Title: 26S proteasome regulatory subunit rpn-1 (rpn-1) in Neurospora crassa

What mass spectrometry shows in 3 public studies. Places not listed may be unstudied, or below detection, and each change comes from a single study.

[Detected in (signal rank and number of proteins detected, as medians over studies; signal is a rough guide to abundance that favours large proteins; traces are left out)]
- conidia: rank 88 of 3600 (1 study)
- mycelium: rank 180 of 3600 (1 study)
- cultured cells: rank 300 of 3200 (2 studies, 260 to 350)